**Proteins of extracellular vesicles released by dog MDCK kidney epithelial cells (rows 1–284 of 569)**

MDCK is a kidney tubule epithelial cell line from dog that forms polarized, ciliated monolayers. Extracellular vesicles were collected from the culture medium of confluent cells by stepwise centrifugation ending in high-speed ultracentrifugation. The cells were controls, cells with knockdown of Exoc5 or cells overexpressing EXOC5. Exoc5 is a subunit of the exocyst, an eight-protein complex that tethers secretory vesicles to the plasma membrane and is needed to build cilia. The material from these lines is pooled here.

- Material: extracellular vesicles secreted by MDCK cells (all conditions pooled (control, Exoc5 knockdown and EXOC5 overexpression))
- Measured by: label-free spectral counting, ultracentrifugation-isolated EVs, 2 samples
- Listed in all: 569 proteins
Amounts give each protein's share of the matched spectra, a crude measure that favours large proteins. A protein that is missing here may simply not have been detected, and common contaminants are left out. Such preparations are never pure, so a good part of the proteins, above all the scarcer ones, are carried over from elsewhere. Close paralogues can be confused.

Gene	Protein	Abundance (%)	Found in
HSPG2	Basement membrane-specific heparan sulfate proteoglycan core protein	4	2/2
ACTG1	Actin gamma 1	2.3	2/2
FN1	Fibronectin	1.9	2/2
MYH9	Myosin-9	1.8	2/2
A0A8C0MHF9	Agrin	1.7	2/2
ANXA2	Annexin A2	1.6	2/2
MSN	Moesin	1.5	2/2
PDCD6IP	Programmed cell death 6-interacting protein	1.3	2/2
NHERF1	Na(+)/H(+) exchange regulatory cofactor NHE-RF	1.3	2/2
ACTN4	Actinin alpha 4	1.3	2/2
LOC119873859	Heat shock cognate 71 kDa protein	1.2	2/2
FLNB	Filamin B	1.1	2/2
ANXA1	Annexin	1.1	2/2
LOC119866377	Tubulin alpha chain	1.1	2/2
THBS1	Thrombospondin-1	1	2/2
MYO1B	Unconventional myosin-Ib	1	2/2
FLNA	Filamin A	0.99	2/2
LOC119867697	Histone H4	0.91	2/2
IQGAP1	Ras GTPase-activating-like protein IQGAP1	0.84	2/2
CLU	Clusterin	0.83	2/2
A0A8C0SH89	Annexin	0.79	2/2
PTGFRN	Prostaglandin F2 receptor negative regulator	0.75	2/2
LOC119877302	Syndecan binding protein	0.71	2/2
VIM	Vimentin	0.7	2/2
EZR	Ezrin	0.68	2/2
LGALS3	Galectin-3	0.68	2/2
MYO1D	Unconventional myosin-Id	0.67	2/2
A0A8C0S8X9	Solute carrier family 29 member 1 (Augustine blood group)	0.66	2/2
AHNAK	AHNAK nucleoprotein	0.66	2/2
ALDH3B1	aldehyde dehydrogenase	0.65	2/2
AKAP12	A-kinase anchoring protein 12	0.64	2/2
TUBB	Tubulin beta chain	0.64	2/2
LOC119870527	Chloride intracellular channel protein	0.63	2/2
PRDX1	thioredoxin-dependent peroxiredoxin	0.59	2/2
ENO1	phosphopyruvate hydratase	0.54	2/2
COL18A1	Collagen alpha-1(XVIII) chain	0.54	2/2
CLIC4	Chloride intracellular channel protein	0.54	2/2
MVP	Major vault protein	0.54	2/2
YWHAZ	Tyrosine 3-monooxygenase/tryptophan 5-monooxygenase activation protein zeta	0.54	2/2
KRT8	Keratin, type II cytoskeletal 8	0.53	2/2
CLTC	Clathrin heavy chain	0.53	2/2
MYO1C	Unconventional myosin-Ic	0.53	2/2
PLEC	Plectin	0.51	2/2
MYOF	Myoferlin	0.5	2/2
PKM	Multifunctional fusion protein	0.5	2/2
ALDH1A1	aldehyde dehydrogenase (NAD(+))	0.5	2/2
A0A8C0YXF4	Band 7 domain-containing protein	0.48	2/2
CFL1	Cofilin 1	0.47	2/2
LOC102153873	Elongation factor 1-alpha	0.46	2/2
A0A8C0SCE1	Epithelial cell adhesion molecule	0.45	2/2
ACTN1	F-actin cross-linking protein	0.45	2/2
H2AC19	Histone H2A	0.43	2/2
EPS8	Epidermal growth factor receptor kinase substrate 8	0.42	2/2
GAPDH	Glyceraldehyde-3-phosphate dehydrogenase	0.41	2/2
CLIC2	Chloride intracellular channel protein	0.41	2/2
GNAI2	Guanine nucleotide-binding protein G(i) subunit alpha-2	0.41	2/2
PPL	Periplakin	0.41	2/2
MYO6	Unconventional myosin-VI	0.39	2/2
TPI1	Triosephosphate isomerase	0.38	2/2
FASN	Fatty acid synthase	0.38	2/2
PGD	6-phosphogluconate dehydrogenase, decarboxylating	0.36	2/2
GNB1	Guanine nucleotide-binding protein G(I)/G(S)/G(T) subunit beta-1	0.36	2/2
RHOA	Transforming protein RhoA	0.35	2/2
VAT1	Synaptic vesicle membrane protein VAT-1 homolog	0.35	2/2
LDHA	L-lactate dehydrogenase	0.34	2/2
CALM1	Calmodulin 1	0.33	2/2
RDX	Radixin	0.33	2/2
ALDOA	Fructose-bisphosphate aldolase	0.33	2/2
MUC1	Mucin-1	0.33	2/2
GNB2	G protein subunit beta 2	0.32	2/2
PPIA	Peptidyl-prolyl cis-trans isomerase A	0.32	2/2
CAPZA1	F-actin-capping protein subunit alpha	0.29	2/2
YWHAQ	14-3-3 protein theta	0.29	2/2
TKT	transketolase	0.29	2/2
SPTBN1	Spectrin beta chain	0.28	2/2
ICAM1	Intercellular adhesion molecule 1	0.28	2/2
PGAM1	Phosphoglycerate mutase	0.28	2/2
CTNNA1	Catenin alpha-1	0.28	2/2
WDR1	WD repeat-containing protein 1	0.28	2/2
A0A8C0S217	Actin related protein 3	0.27	2/2
LAMA5	Laminin subunit alpha-5	0.27	2/2
CA2	Carbonic anhydrase	0.27	2/2
ADAM10	Disintegrin and metalloproteinase domain-containing protein 10	0.26	2/2
HSP90AA1	Heat shock protein 90 alpha family class A member 1	0.26	2/2
A0A8C0QCW8	Macrophage-capping protein	0.26	2/2
ATP1A1	Sodium/potassium-transporting ATPase subunit alpha-1	0.26	2/2
PGK1	Phosphoglycerate kinase	0.26	2/2
A0A8C0PPA9	F-actin-capping protein subunit beta	0.26	2/2
LOXL2	Lysyl oxidase homolog	0.26	2/2
CAP1	Adenylyl cyclase-associated protein	0.26	2/2
MTHFD1	C-1-tetrahydrofolate synthase, cytoplasmic	0.26	2/2
A0A8C0LXZ9	Epidermal growth factor receptor kinase substrate 8-like protein 1	0.25	2/2
RAP1A	small monomeric GTPase	0.25	2/2
PEBP1	Phosphatidylethanolamine-binding protein 1	0.25	2/2
LOC119877881	Histone H3	0.24	2/2
LOC609365	Membrane cofactor protein	0.24	2/2
S100A10	Protein S100-A10	0.24	2/2
A0A8C0RAM5	Annexin	0.24	2/2
ITGB1	Integrin beta	0.24	2/2
RAC1	Ras-related C3 botulinum toxin substrate 1	0.24	2/2
LOC119863969	D-3-phosphoglycerate dehydrogenase	0.24	2/2
JUP	Junction plakoglobin	0.23	2/2
VCP	Transitional endoplasmic reticulum ATPase	0.23	2/2
A0A8C0NWG6	H15 domain-containing protein	0.23	2/2
VCL	Vinculin	0.23	2/2
ARPC1B	Actin related protein 2/3 complex subunit 1B	0.23	2/2
A0A8C0RP51	Fibronectin	0.23	2/2
KRT18	Keratin 18	0.23	2/2
ARHGDIA	Rho GDP-dissociation inhibitor 1	0.23	2/2
GSN	Gelsolin	0.22	2/2
A0A8C0Q310	Milk fat globule EGF and factor V/VIII domain containing	0.22	2/2
MYL6	Myosin light chain 6	0.22	2/2
GGT1	Glutathione hydrolase	0.22	2/2
BAIAP2	BAR/IMD domain-containing adapter protein 2	0.22	2/2
ACLY	ATP-citrate synthase	0.21	2/2
ALDH1L1	10-formyltetrahydrofolate dehydrogenase	0.21	2/2
RRAS2	RAS related 2	0.21	2/2
LOC476816	Folate receptor-like domain-containing protein	0.21	2/2
ANXA5	Annexin	0.21	2/2
GSTP1	Glutathione S-transferase	0.21	2/2
MACROH2A1	Core histone macro-H2A	0.2	2/2
H2BC15	Histone H2B	0.2	2/2
CCT8	T-complex protein 1 subunit theta	0.2	2/2
LAMC1	Laminin subunit gamma-1	0.2	2/2
RAB5C	Ras-related protein Rab-5C	0.2	2/2
PPP1CA	Serine/threonine-protein phosphatase PP1-alpha catalytic subunit	0.2	2/2
TCP1	T-complex protein 1 subunit alpha	0.2	2/2
GDI2	Rab GDP dissociation inhibitor beta	0.19	2/2
DBI	Acyl-CoA-binding protein	0.19	2/2
CSTB	Cystatin B	0.19	2/2
TMSB10	Thymosin beta-10	0.19	2/2
RPS8	40S ribosomal protein S8	0.19	2/2
LOC119868838	Septin-2	0.19	2/2
A0A8P0T0V1	Calponin-homology (CH) domain-containing protein	0.19	2/2
CD81	CD81 molecule	0.19	2/2
GNA13	G protein subunit alpha 13	0.19	2/2
A0A8C0M7W9	Spectrin alpha chain, non-erythrocytic 1	0.19	2/2
CAPN5	Calpain-5	0.18	2/2
PCBP1	Poly(rC) binding protein 1	0.18	2/2
RACGAP1	Rac GTPase-activating protein 1	0.18	2/2
ABCB1	ATP binding cassette subfamily B member 1	0.18	2/2
TINAGL1	Tubulointerstitial nephritis antigen like 1	0.18	2/2
ANXA4	Annexin A4	0.18	2/2
NPC1L1	Niemann-Pick C1-like 1 protein	0.18	2/2
UPP1	Uridine phosphorylase 1	0.17	2/2
YWHAB	Tyrosine 3-monooxygenase/tryptophan 5-monooxygenase activation protein beta	0.17	2/2
EHD1	EH domain-containing protein 1	0.17	2/2
LIMA1	LIM domain and actin binding 1	0.17	2/2
SLK	non-specific serine/threonine protein kinase	0.17	2/2
KIF23	Kinesin-like protein	0.17	2/2
RAB11A	Ras-related protein Rab-11A	0.17	2/2
PLS3	Plastin-3	0.16	2/2
UBA1	Ubiquitin-like modifier-activating enzyme 1	0.16	2/2
LDHB	L-lactate dehydrogenase	0.16	2/2
NIBAN2	Niban apoptosis regulator 2	0.16	2/2
SFN	Stratifin	0.16	2/2
EEF2	Elongation factor 2	0.16	2/2
RPS27A	Ubiquitin-ribosomal protein eS31 fusion protein	0.16	2/2
ARPC2	Arp2/3 complex 34 kDa subunit	0.16	2/2
CEACAM1	CEA cell adhesion molecule 1	0.16	2/2
GNAS	Guanine nucleotide-binding protein G(s) subunit alpha	0.16	2/2
MDH1	Malate dehydrogenase 1	0.16	2/2
HSPH1	Heat shock protein 105 kDa	0.16	2/2
A0A8C0R9E9	Annexin	0.16	2/2
RAB1B	small monomeric GTPase	0.15	2/2
CCT6A	Chaperonin containing TCP1 subunit 6A	0.15	2/2
CCT3	T-complex protein 1 subunit gamma	0.15	2/2
PODXL	Podocalyxin	0.15	2/2
CNP	2',3'-cyclic-nucleotide 3'-phosphodiesterase	0.15	2/2
LOC100686432	Proteasome subunit alpha type	0.15	2/2
LOC482175	Transmembrane protease serine	0.15	2/2
CAPN2	Calpain-2 catalytic subunit	0.15	2/2
LOC100686930	T-complex protein 1 subunit beta	0.15	2/2
EVPL	Envoplakin	0.14	2/2
DLA88L	DLA class I alpha chain	0.14	2/2
YWHAE	14-3-3 protein epsilon	0.14	2/2
ITGA2	Integrin alpha-2	0.14	2/2
ARPC4	Actin-related protein 2/3 complex subunit 4	0.13	2/2
CAMK2D	calcium/calmodulin-dependent protein kinase	0.13	2/2
GNAI3	G protein subunit alpha i3	0.13	2/2
LOC611458	Pregnancy zone protein-like	0.13	2/2
RNH1	Ribonuclease/angiogenin inhibitor 1	0.13	2/2
A0A8C0TNT5	Septin	0.13	2/2
GARS1	Glycine--tRNA ligase	0.13	2/2
PSMB5	Proteasome subunit beta	0.13	2/2
LOC479011	CSD domain-containing protein	0.13	2/2
MYH14	Myosin heavy chain 14	0.13	2/2
TBC1D10A	TBC1 domain family member 10A	0.13	2/2
GNA14	Guanine nucleotide-binding protein subunit alpha	0.13	2/2
PNP	Purine nucleoside phosphorylase	0.12	2/2
TLN1	Talin 1	0.12	2/2
ACTR2	Actin-related protein 2	0.12	2/2
CDC42	Cell division control protein 42 homolog	0.12	2/2
YWHAG	Tyrosine 3-monooxygenase/tryptophan 5-monooxygenase activation protein gamma	0.12	2/2
CP	Ceruloplasmin	0.12	2/2
DPYSL2	Dihydropyrimidinase-related protein 2	0.12	2/2
TES	Testin	0.12	2/2
TSPAN8	Tetraspanin	0.12	2/2
LOC119876109	Vasodilator-stimulated phosphoprotein	0.12	2/2
STXBP2	Syntaxin-binding protein 2	0.12	2/2
EIF4A1	RNA helicase	0.11	2/2
CD44	CD44 antigen	0.11	2/2
ATIC	Bifunctional purine biosynthesis protein ATIC	0.11	2/2
RAB7A	Ras-related protein Rab-7a	0.11	2/2
A0A8C0P808	Peptidyl-prolyl cis-trans isomerase	0.11	2/2
EHD4	EH domain containing 4	0.11	2/2
ITGAV	Integrin alpha-V	0.11	2/2
GPI	Glucose-6-phosphate isomerase	0.11	2/2
DYNC1H1	Cytoplasmic dynein 1 heavy chain 1	0.11	2/2
SLC2A1	Solute carrier family 2, facilitated glucose transporter member 1	0.11	2/2
HNRNPK	Heterogeneous nuclear ribonucleoprotein K	0.11	2/2
TMOD2	Tropomodulin 2	0.11	2/2
LOC119877541	Large ribosomal subunit protein uL4	0.11	2/2
CD82	CD82 antigen	0.11	2/2
ITGB3	Integrin beta	0.11	2/2
RPS2	Small ribosomal subunit protein uS5	0.11	2/2
A0A8C0TKG5	Tropomyosin 1	0.1	2/2
ARF6	ADP-ribosylation factor 6	0.1	2/2
SRI	Sorcin	0.1	2/2
CTNND1	Catenin delta 1	0.1	2/2
A0A8C0RWF7	Basement membrane-specific heparan sulfate proteoglycan core protein	0.1	2/2
CYFIP2	Cytoplasmic FMR1 interacting protein 2	0.1	2/2
RHOG	Rho-related GTP-binding protein RhoG	0.1	2/2
A0A8P0SWY5	Thymosin beta-4	0.1	2/2
RPL15	Large ribosomal subunit protein eL15	0.1	2/2
LOC119866380	STI1 domain-containing protein	0.1	2/2
bst2-1	Bone marrow stromal antigen 2	0.1	2/2
MT2A	Metallothionein-2	0.097	2/2
KRT19	Keratin, type I cytoskeletal 19	0.096	2/2
TPM3	Tropomyosin 3	0.094	2/2
PALM2AKAP2	PALM2 and AKAP2 fusion	0.094	2/2
A0A8C0N3Q9	Proteasome subunit alpha type-6	0.094	2/2
RAN	GTP-binding nuclear protein Ran	0.094	2/2
PLCB3	1-phosphatidylinositol 4,5-bisphosphate phosphodiesterase	0.094	2/2
CD151	Tetraspanin	0.094	2/2
PRDX2	Peroxiredoxin-2	0.093	2/2
ALDOC	Fructose-bisphosphate aldolase	0.093	2/2
ACSL4	long-chain-fatty-acid--CoA ligase	0.093	2/2
SLC1A5	Amino acid transporter	0.093	2/2
A0A8C0QHA6	14-3-3 domain-containing protein	0.091	2/2
HSPA1	Heat shock 70 kDa protein 1	0.09	2/2
LAD1	Ladinin 1	0.09	2/2
PDCD6	Programmed cell death protein 6	0.09	2/2
MYH10	Myosin-10	0.09	2/2
PRKAR1A	cAMP-dependent protein kinase type I-alpha regulatory subunit	0.09	2/2
H1-5	H1.5 linker histone, cluster member	0.09	1/2
DLA-DQA1	Major histocompatibility complex, class II, DQ alpha 1	0.09	1/2
PFN1	Profilin	0.087	2/2
ARPC5L	Actin-related protein 2/3 complex subunit 5	0.087	2/2
PATJ	InaD-like protein	0.087	2/2
LAP3	Cytosol aminopeptidase	0.087	2/2
ADIRF	Adiposis regulatory factor	0.087	2/2
RALA	small monomeric GTPase	0.087	2/2
MYADM	Myeloid associated differentiation marker	0.085	2/2
MIF	Macrophage migration inhibitory factor	0.085	2/2
PTPRJ	Receptor-type tyrosine-protein phosphatase eta	0.085	2/2
GNA11	Guanine nucleotide-binding protein subunit alpha-11	0.085	2/2
HSPA4	Heat shock 70 kDa protein 4	0.085	2/2
RAB14	Ras-related protein Rab-14	0.085	2/2
CCT4	T-complex protein 1 subunit delta	0.084	2/2
DBN1	Drebrin	0.084	2/2
TSPAN14	Tetraspanin 14	0.084	2/2
C6orf132	Chromosome 6 open reading frame 132	0.084	2/2
PI4KA	Phosphatidylinositol 4-kinase alpha	0.084	2/2
RPS3A	Small ribosomal subunit protein eS1	0.084	2/2
SRC	Tyrosine-protein kinase	0.082	2/2
A0A8C0SER6	Epidermal growth factor receptor kinase substrate 8-like protein 2	0.082	1/2
SEPTIN7	Septin	0.081	2/2
DYNLL1	Dynein light chain	0.081	2/2
ISG15	Ubiquitin-like protein ISG15	0.081	2/2
PSMA7	Proteasome subunit alpha type	0.081	2/2
LOC119875993	MARCKS-related protein	0.079	2/2
RIDA	2-iminobutanoate/2-iminopropanoate deaminase	0.079	2/2
CSRP1	Cysteine and glycine-rich protein 1	0.079	2/2
HMGA1B	High mobility group protein HMG-I/HMG-Y	0.079	2/2
IPO5	Importin-5	0.078	2/2
RALB	small monomeric GTPase	0.078	2/2
PRDX6	Peroxiredoxin-6	0.076	2/2
ARRDC1	Arrestin domain-containing protein 1	0.076	2/2
CAV1	Caveolin-1	0.076	2/2
PACSIN2	Protein kinase C and casein kinase substrate in neurons 2	0.076	2/2
CD109	CD109 antigen	0.075	1/2
LOC119877044	60S ribosomal protein L7a	0.075	1/2
STK24	Serine/threonine-protein kinase 24	0.073	2/2

Vesicle-associated proteins rank high, including ALIX (PDCD6IP), syntenin (syndecan binding protein), PTGFRN, several annexins and the ERM proteins moesin and ezrin. Secreted matrix proteins also rank high, with perlecan (HSPG2) at the top and fibronectin and agrin close behind. Ultracentrifuged pellets from conditioned medium can co-sediment matrix and protein aggregates, so not every protein here is necessarily inside vesicles. Values are each protein's share of all spectra counted, not absolute amounts.